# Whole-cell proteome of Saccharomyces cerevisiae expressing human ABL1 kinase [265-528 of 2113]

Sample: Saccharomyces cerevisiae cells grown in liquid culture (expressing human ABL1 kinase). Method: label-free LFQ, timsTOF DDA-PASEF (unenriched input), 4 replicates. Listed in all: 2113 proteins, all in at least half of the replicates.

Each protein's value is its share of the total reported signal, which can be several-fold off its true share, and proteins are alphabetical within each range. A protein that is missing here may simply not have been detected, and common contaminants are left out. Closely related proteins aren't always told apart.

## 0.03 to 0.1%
ABF2 (ARS-binding factor 2, mitochondrial) [Q02486]; ABP1 (Actin-binding protein) [P15891]; ACB1 (Acyl-CoA-binding protein) [P31787]; ACH1 (Acetyl-CoA hydrolase) [P32316]; ACP1 (Acyl carrier protein, mitochondrial) [P32463]; ADE13 (Adenylosuccinate lyase) [Q05911]; ADE16 (Bifunctional purine biosynthesis protein ADE16) [P54113]; ADE2 (Phosphoribosylaminoimidazole carboxylase) [P21264]; ADE6 (Phosphoribosylformylglycinamidine synthase) [P38972]; ADH3 (Alcohol dehydrogenase 3, mitochondrial) [P07246]; ADH6 (NADP-dependent alcohol dehydrogenase 6) [Q04894]; AIM17 (Probable oxidoreductase AIM17) [P23180]; AIM29 (Altered inheritance rate of mitochondria protein 29) [P36154]; AIM41 (Altered inheritance of mitochondria protein 41, mitochondrial) [Q12032]; AIM9 (Altered inheritance of mitochondria protein 9, mitochondrial) [P40053]; ALD5 (Aldehyde dehydrogenase 5, mitochondrial) [P40047].
ALT1 (Alanine aminotransferase, mitochondrial) [P52893]; APA1 (Protein APA1) [P16550]; APE1 (Vacuolar aminopeptidase 1) [P14904]; APE3 (Aminopeptidase Y) [P37302]; ARA1 (D-arabinose dehydrogenase [NAD(P)+] heavy chain) [P38115]; ARB1 (ABC transporter ATP-binding protein ARB1) [P40024]; ARC1 (tRNA-aminoacylation cofactor ARC1) [P46672]; ARF1/ARF2 (ADP-ribosylation factor 1) [P11076]; ARG7 (Arginine biosynthesis bifunctional protein ArgJ, mitochondrial) [Q04728]; ARG8 (Acetylornithine aminotransferase, mitochondrial) [P18544]; ARI1 (NADPH-dependent aldehyde reductase ARI1) [P53111]; ARO1 (Pentafunctional AROM polypeptide) [P08566]; ARO2 (Chorismate synthase ARO2) [P28777]; ASC1 (Small ribosomal subunit protein RACK1) [P38011]; ATP14 (ATP synthase subunit H, mitochondrial) [Q12349]; ATP15 (ATP synthase subunit epsilon, mitochondrial) [P21306].
ATP3 (ATP synthase subunit gamma, mitochondrial) [P38077]; ATP4 (ATP synthase subunit 4, mitochondrial) [P05626]; ATP5 (ATP synthase subunit 5, mitochondrial) [P09457]; ATP7 (ATP synthase subunit d, mitochondrial) [P30902]; BFR1 (Nuclear segregation protein BFR1) [P38934]; BIO3 (Adenosylmethionine-8-amino-7-oxononanoate aminotransferase) [P50277]; BNA1 (3-hydroxyanthranilate 3,4-dioxygenase) [P47096]; BNA3 (Probable kynurenine--oxoglutarate transaminase BNA3) [P47039]; CAM1 (Elongation factor 1-gamma 1) [P29547]; CAP1 (F-actin-capping protein subunit alpha) [P28495]; CAP2 (F-actin-capping protein subunit beta) [P13517]; CCP1 (Cytochrome c peroxidase, mitochondrial) [P00431]; CCT8 (T-complex protein 1 subunit theta) [P47079]; CDC33 (Eukaryotic translation initiation factor 4E) [P07260]; CHC1 (Clathrin heavy chain) [P22137]; CIT2 (Citrate synthase, peroxisomal) [P08679].
CLC1 (Clathrin light chain) [P17891]; COX12 (Cytochrome c oxidase subunit 12, mitochondrial) [Q01519]; COX5A (Cytochrome c oxidase subunit 5A, mitochondrial) [P00424]; CPR3 (Peptidyl-prolyl cis-trans isomerase C, mitochondrial) [P25719]; CRH1 (Congo red hypersensitive protein 1) [P53301]; CRP1 (Cruciform DNA-recognizing protein 1) [P38845]; DAP1 (Damage response protein 1) [Q12091]; DDR48 (Stress protein DDR48) [P18899]; DED1 (ATP-dependent RNA helicase DED1) [P06634]; DEF1 (RNA polymerase II degradation factor 1) [P35732]; DHH1 (ATP-dependent RNA helicase DHH1) [P39517]; DNM1 (Dynamin-related protein DNM1) [P54861]; DPM1 (Dolichol-phosphate mannosyltransferase) [P14020]; DPS1 (Aspartate--tRNA ligase, cytoplasmic) [P04802]; DSE4 (Glucan endo-1,3-beta-D-glucosidase 1) [P53753]; DSK2 (Ubiquitin domain-containing protein DSK2) [P48510].
DUR1,2 (Urea amidolyase) [P32528]; ECM33 (Cell wall protein ECM33) [P38248]; EDE1 (EH domain-containing and endocytosis protein 1) [P34216]; EGD1 (Nascent polypeptide-associated complex subunit beta-1) [Q02642]; EIS1 (Eisosome protein 1) [Q05050]; ERG6 (Sterol 24-C-methyltransferase ERG6) [P25087]; ETR1 (Enoyl-[acyl-carrier-protein] reductase, mitochondrial) [P38071]; ETT1 (Enhancer of translation termination 1) [Q08421]; FMP52 (Protein FMP52, mitochondrial) [P40008]; FRS2 (Phenylalanine--tRNA ligase alpha subunit) [P15625]; FUN12 (Eukaryotic translation initiation factor 5B) [P39730]; GCD11 (Eukaryotic translation initiation factor 2 subunit gamma) [P32481]; GCN1 (eIF-2-alpha kinase activator GCN1) [P33892]; GCV2 (Glycine dehydrogenase (decarboxylating), mitochondrial) [P49095]; GCV3 (Glycine cleavage system H protein, mitochondrial) [P39726]; GDH1 (NADP-specific glutamate dehydrogenase 1) [P07262].
GDI1 (Rab GDP-dissociation inhibitor) [P39958]; GFA1 (Glutamine--fructose-6-phosphate aminotransferase [isomerizing]) [P14742]; GIM3 (Prefoldin subunit 4) [P53900]; GLC8 (Protein GLC8) [P41818]; GLT1 (Glutamate synthase [NADH]) [Q12680]; GOR1 (Glyoxylate reductase 1) [P53839]; GPD2 (Glycerol-3-phosphate dehydrogenase [NAD(+)] 2, mitochondrial) [P41911]; GPH1 (Glycogen phosphorylase) [P06738]; GRX3 (Monothiol glutaredoxin-3) [Q03835]; GSP2 (GTP-binding nuclear protein GSP2/CNR2) [P32836]; GUA1 (GMP synthase [glutamine-hydrolyzing]) [P38625]; HHF1 (Histone H4) [P02309]; HIS7 (Imidazole glycerol phosphate synthase hisHF) [P33734]; HMF1 (Protein HMF1) [P40037]; HSP82 (ATP-dependent molecular chaperone HSP82) [P02829]; HTA2/HTA1 (Histone H2A.2) [P04912].
HTS1 (Histidine--tRNA ligase, mitochondrial) [P07263]; IDH1 (Isocitrate dehydrogenase [NAD] subunit 1, mitochondrial) [P28834]; ILS1 (Isoleucine--tRNA ligase, cytoplasmic) [P09436]; ILV6 (Acetolactate synthase small subunit, mitochondrial) [P25605]; IMD3 (Inosine-5'-monophosphate dehydrogenase 3) [P50095]; ITR1 (Myo-inositol transporter 1) [P30605]; KGD1 (2-oxoglutarate dehydrogenase, mitochondrial) [P20967]; KRS1 (Lysine--tRNA ligase, cytoplasmic) [P15180]; LAT1 (Dihydrolipoyllysine-residue acetyltransferase component of pyruvate dehydrogenase complex, mitochondrial) [P12695]; LSC1 (Succinate--CoA ligase [ADP-forming] subunit alpha, mitochondrial) [P53598]; LYS1 (Saccharopine dehydrogenase [NAD(+), L-lysine-forming]) [P38998]; MAM33 (Mitochondrial acidic protein MAM33) [P40513]; MBF1 (Multiprotein-bridging factor 1) [O14467]; MCR1 (NADH-cytochrome b5 reductase 2) [P36060]; MDY2 (Ubiquitin-like protein MDY2) [Q12285]; MES1 (Methionine--tRNA ligase, cytoplasmic) [P00958].
MET3 (Sulfate adenylyltransferase) [P08536]; MET5 (Sulfite reductase [NADPH] subunit beta) [P47169]; MIR1 (Mitochondrial phosphate carrier protein) [P23641]; MTC1 (Maintenance of telomere capping protein 1) [P47018]; MVD1 (Diphosphomevalonate decarboxylase) [P32377]; NCP1 (NADPH--cytochrome P450 reductase) [P16603]; NDI1 (Rotenone-insensitive NADH-ubiquinone oxidoreductase, mitochondrial) [P32340]; NHP6A (Non-histone chromosomal protein 6A) [P11632]; NHP6B (Non-histone chromosomal protein 6B) [P11633]; NIT3 (Omega-amidase NIT3) [P49954]; NOP56 (Nucleolar protein 56) [Q12460]; NPL3 (Serine/arginine (SR)-type shuttling mRNA binding protein NPL3) [Q01560]; NSP1 (Nucleoporin NSP1) [P14907]; NTF2 (Nuclear transport factor 2) [P33331]; OLA1 (Obg-like ATPase 1) [P38219]; PAA1 (Polyamine N-acetyltransferase 1) [Q12447].
PAN5 (2-dehydropantoate 2-reductase) [P38787]; PBI2 (Protease B inhibitor 2) [P0CT04]; PCS60 (Oxalate--CoA ligase) [P38137]; PDA1 (Pyruvate dehydrogenase E1 component subunit alpha, mitochondrial) [P16387]; PGM1 (Phosphoglucomutase 1) [P33401]; PGM2 (Phosphoglucomutase 2) [P37012]; PMI40 (Mannose-6-phosphate isomerase) [P29952]; POL30 (Proliferating cell nuclear antigen) [P15873]; PRB1 (Cerevisin) [P09232]; PRE3 (Proteasome subunit beta type-1) [P38624]; PRE9 (Proteasome subunit alpha type-3) [P23638]; PRO3 (Pyrroline-5-carboxylate reductase) [P32263]; PRS5 (Ribose-phosphate pyrophosphokinase 5) [Q12265]; PRT1 (Eukaryotic translation initiation factor 3 subunit B) [P06103]; PRY2 (Protein PRY2) [P36110]; QCR7 (Cytochrome b-c1 complex subunit 7, mitochondrial) [P00128].
RAD23 (UV excision repair protein RAD23) [P32628]; RCR1 (Protein RCR1) [P38212]; RDL1 (Thiosulfate:glutathione sulfurtransferase) [Q12305]; REE1 (Regulation of enolase protein 1) [P40893]; RIM1 (Single-stranded DNA-binding protein RIM1, mitochondrial) [P32445]; RIP1 (Cytochrome b-c1 complex subunit Rieske, mitochondrial) [P08067]; RPC40 (DNA-directed RNA polymerases I and III subunit RPAC1) [P07703]; RPL14B (Large ribosomal subunit protein eL14B) [P38754]; RPL16A (Large ribosomal subunit protein uL13A) [P26784]; RPL18B/RPL18A (Large ribosomal subunit protein eL18B) [P0CX50]; RPL24A (Large ribosomal subunit protein eL24A) [P04449]; RPL3 (Large ribosomal subunit protein uL3) [P14126]; RPL32 (Large ribosomal subunit protein eL32) [P38061]; RPL33A (Large ribosomal subunit protein eL33A) [P05744]; RPL36B (Large ribosomal subunit protein eL36B) [O14455]; RPN1 (26S proteasome regulatory subunit RPN1) [P38764].
RPN11 (Ubiquitin carboxyl-terminal hydrolase RPN11) [P43588]; RPN2 (26S proteasome regulatory subunit RPN2) [P32565]; RPS10A/RPS10B (Small ribosomal subunit protein eS10A) [Q08745]; RPS11B/RPS11A (Small ribosomal subunit protein uS17B) [P0CX48]; RPS1A (Small ribosomal subunit protein eS1A) [P33442]; RPS2 (Small ribosomal subunit protein uS5) [P25443]; RPS23B/RPS23A (Small ribosomal subunit protein uS12B) [P0CX30]; RPS28A/RPS28B (Small ribosomal subunit protein eS28A) [Q3E7X9]; RPS31 (Ubiquitin-ribosomal protein eS31 fusion protein) [P05759]; RPT1 (26S proteasome regulatory subunit 7 homolog) [P33299]; RPT2 (26S proteasome regulatory subunit 4 homolog) [P40327]; RPT3 (26S proteasome regulatory subunit 6B homolog) [P33298]; RPT5 (26S proteasome regulatory subunit 6A) [P33297]; RPT6 (26S proteasome regulatory subunit 8 homolog) [Q01939]; RRP5 (rRNA biogenesis protein RRP5) [Q05022]; RVB1 (RuvB-like protein 1) [Q03940].
RVS167 (Reduced viability upon starvation protein 167) [P39743]; SAC1 (Phosphatidylinositol-3-phosphatase SAC1) [P32368]; SAM1 (S-adenosylmethionine synthase 1) [P10659]; SAM4 (Homocysteine S-methyltransferase 2) [Q08985]; SBP1 (Single-stranded nucleic acid-binding protein) [P10080]; SCP160 (Protein SCP160) [P06105]; SCS2 (Vesicle-associated membrane protein-associated protein SCS2) [P40075]; SCW10 (Probable family 17 glucosidase SCW10) [Q04951]; SEC21 (Coatomer subunit gamma) [P32074]; SEC22 (Protein transport protein SEC22) [P22214]; SEC23 (Protein transport protein SEC23) [P15303]; SEC24 (Protein transport protein SEC24) [P40482]; SEC27 (Coatomer subunit beta') [P41811]; SEC31 (Protein transport protein SEC31) [P38968]; SEC4 (Ras-related protein SEC4) [P07560]; SEC53 (Phosphomannomutase) [P07283].
SER33 (D-3-phosphoglycerate dehydrogenase 2) [P40510]; SES1 (Serine--tRNA ligase, cytoplasmic) [P07284]; SFB2 (SED5-binding protein 2) [P53953]; SHM1 (Serine hydroxymethyltransferase, mitochondrial) [P37292]; SMT3 (Ubiquitin-like protein SMT3) [Q12306]; SNF7 (Vacuolar-sorting protein SNF7) [P39929]; SNZ1 (Pyridoxal 5'-phosphate synthase subunit SNZ1) [Q03148]; SPF1 (Endoplasmic reticulum transmembrane helix translocase) [P39986]; SRO9 (RNA-binding protein SRO9) [P25567]; SRY1 (L-threo-3-hydroxyaspartate ammonia-lyase) [P36007]; SSE2 (Heat shock protein homolog SSE2) [P32590]; SUB2 (ATP-dependent RNA helicase SUB2) [Q07478]; SUI1 (Eukaryotic translation initiation factor eIF-1) [P32911]; SUP35 (Eukaryotic peptide chain release factor GTP-binding subunit) [P05453]; TCB3 (Tricalbin-3) [Q03640]; TEF4 (Elongation factor 1-gamma 2) [P36008].
TFS1 (Carboxypeptidase Y inhibitor) [P14306]; THR1 (Homoserine kinase) [P17423]; THR4 (Threonine synthase) [P16120]; THS1 (Threonine--tRNA ligase, cytoplasmic) [P04801]; TIF3 (Eukaryotic translation initiation factor 4B) [P34167]; TIF35 (Eukaryotic translation initiation factor 3 subunit G) [Q04067]; TIF5 (Eukaryotic translation initiation factor 5) [P38431]; TIM10 (Mitochondrial import inner membrane translocase subunit TIM10) [P87108]; TIM11 (ATP synthase subunit e, mitochondrial) [P81449]; TIM9 (Mitochondrial import inner membrane translocase subunit TIM9) [O74700]; TMA17 (Translation machinery-associated protein 17) [Q12513]; TMA20 (Translation machinery-associated protein 20) [P89886]; TMA7 (Translation machinery-associated protein 7) [Q3E764]; TOH1 (Probable circularly permuted 1,3-beta-glucanase YJL171C) [P46992]; TOM40 (Mitochondrial import receptor subunit TOM40) [P23644]; TOM5 (Mitochondrial import receptor subunit TOM5) [P80967].
TOM70 (Mitochondrial import receptor subunit TOM70) [P07213]; TOS1 (Probable circularly permuted 1,3-beta-glucanase TOS1) [P38288]; TPM2 (Tropomyosin-2) [P40414]; TRR1 (Thioredoxin reductase 1) [P29509]; TRX1 (Thioredoxin-1) [P22217]; TSL1 (Trehalose synthase complex regulatory subunit TSL1) [P38427]; TUB2 (Tubulin beta chain) [P02557]; TUF1 (Elongation factor Tu, mitochondrial) [P02992]; TUP1 (General transcriptional corepressor TUP1) [P16649]; TYS1 (Tyrosine--tRNA ligase, cytoplasmic) [P36421]; UBA1 (Ubiquitin-activating enzyme E1 1) [P22515]; UBC1 (Ubiquitin-conjugating enzyme E2 1) [P21734]; UBC13 (Ubiquitin-conjugating enzyme E2 13) [P52490]; UGA1 (4-aminobutyrate aminotransferase) [P17649]; UTH1 (Probable secreted beta-glucosidase UTH1) [P36135]; VAS1 (Valine--tRNA ligase, mitochondrial) [P07806].
VMA10 (V-type proton ATPase subunit G) [P48836]; VMA13 (V-type proton ATPase subunit H) [P41807]; VMA5 (V-type proton ATPase subunit C) [P31412]; VPH1 (V-type proton ATPase subunit a, vacuolar isoform) [P32563]; WWM1 (WW domain-containing protein WWM1) [P43582]; YBR053C (Uncharacterized protein YBR053C) [P38235]; YBR085C-A (Uncharacterized protein YBR085C-A) [O43137]; YDJ1 (Mitochondrial protein import protein MAS5) [P25491]; YET3 (Endoplasmic reticulum transmembrane protein 3) [Q07451]; YGL242C (Ankyrin repeat-containing protein YGL242C) [P53066]; YHM2 (Citrate/oxoglutarate carrier protein) [Q04013]; YHR020W (Putative proline--tRNA ligase YHR020W) [P38708]; YKE2 (Prefoldin subunit 6) [P52553]; YLR257W (Uncharacterized protein YLR257W) [Q06146]; YMC2 (Carrier protein YMC2, mitochondrial) [P38087]; YMR090W (UPF0659 protein YMR090W) [Q04304].
YMR315W (Uncharacterized protein YMR315W) [Q04869]; YNL208W (Uncharacterized protein YNL208W) [P40159]; YNR021W (UPF0674 endoplasmic reticulum membrane protein YNR021W) [P53723]; YPL067C (Uncharacterized protein YPL067C) [Q02754]; YPL225W (Protein PBDC1 homolog) [Q08971]; YPR1 (Aldehyde reductase YPR1) [Q12458]; YPR148C (Uncharacterized protein YPR148C) [Q06523]; YRB1 (Ran-specific GTPase-activating protein 1) [P41920].